Saccharomyces cerevisiae SEC72, Translocation protein SEC72 [P39742]

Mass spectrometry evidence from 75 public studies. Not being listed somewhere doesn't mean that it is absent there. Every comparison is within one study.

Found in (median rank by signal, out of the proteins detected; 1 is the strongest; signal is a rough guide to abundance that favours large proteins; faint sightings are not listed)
• cultured cells — no. 1200 of 3400 (62 studies, middle half 960 to 1500)
• meiotic cells — no. 1200 of 2600 (1 study)

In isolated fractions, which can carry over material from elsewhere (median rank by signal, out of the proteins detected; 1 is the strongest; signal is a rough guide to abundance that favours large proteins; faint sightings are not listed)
• cultured cells, ER membranes, Elo3 immunoisolation — no. 63 of 2100 (1 study)
• cultured cells, ER membranes, Rtn1 immunoisolation — no. 78 of 1600 (1 study)
• cultured cells, 6,000 g pellet — no. 180 of 4000 (1 study)
• cultured cells, 3,000 g pellet — no. 240 of 3900 (1 study)
• cultured cells, 1,000 g pellet — no. 240 of 3900 (1 study)
• cultured cells, 12,000 g pellet — no. 270 of 3600 (1 study)
• cultured cells, vacuoles — no. 380 of 2000 (2 studies, 350 to 420)
• cultured cells, nucleus — no. 640 of 3300 (1 study)
• cultured cells, vacuolar membrane — no. 610 of 2600 (1 study)
• cultured cells, mitochondria — no. 700 of 2900 (4 studies, 440 to 780)
• cultured cells, carbonate-washed membranes — no. 740 of 2900 (1 study)
• cultured cells, insoluble fraction — no. 900 of 3300 (1 study)
• cultured cells, 24,000 g pellet — no. 990 of 3400 (1 study)

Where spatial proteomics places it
• endoplasmic reticulum (UniProt gives cytoplasm) — yeast cells

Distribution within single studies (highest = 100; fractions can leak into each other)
• fractions of cultured cells: ER membranes, Rtn1 immunoisolation 100, carbonate-washed membranes 9, crude membranes 5, whole 3
• fractions of cultured cells: 6,000 g pellet 100, 3,000 g pellet 93, 1,000 g pellet 82, 12,000 g pellet 50, down to 24,000 g pellet 12

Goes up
• wild-type Saccharomyces cerevisiae cells grown in SCD medium | tunicamycin (4 h) vs untreated | 1.8× (n=4)
• wild-type Saccharomyces cerevisiae cells grown in SCD medium | tunicamycin (4 h) vs untreated, in rpn4 deletion cells | 1.5× (n=4)
• Saccharomyces cerevisiae cultures (total lysate) | 42 °C for 30 min vs 25 °C | 9.7× (n=3)

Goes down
• chromatin fraction of alpha-factor G1-arrested Saccharomyces cerevisiae cells | Zeocin vs untreated, in wild-type cells | 1.3× (n=3)
• Saccharomyces cerevisiae anchor-away strain cells | 42 °C for 30 min vs 25 °C, Hsf1-depleted Msn2/4-deleted cells | 1.7× (n=3)
• clarified lysate of Saccharomyces cerevisiae BY4742 cells from log-phase culture | desiccated and rehydrated soluble fraction vs total lysate | 7.6× (n=3)

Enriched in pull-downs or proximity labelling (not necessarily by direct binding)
• anti-ALFA pull-downs from Saccharomyces cerevisiae cells | ALFA-tagged Lcb1 pull-down vs untagged control pull-down | 5.5× (n=3)

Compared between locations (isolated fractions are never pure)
• high-speed sedimentation fractions of cross-linked lysate of Saccharomyces cerevisiae cells expressing Myc-tagged Tpk3 | pellet vs supernatant fraction, unstressed | 2.6× higher (n=3)
• Saccharomyces cerevisiae cells expressing Elo3 bait grown in SCD complete medium | Elo3-isolated ER membranes vs whole cell lysate | 33× higher (n=3)
• Saccharomyces cerevisiae cells expressing Rtn1 bait grown in SCD complete medium | Rtn1-isolated ER membranes vs whole cell lysate | 30× higher (n=3)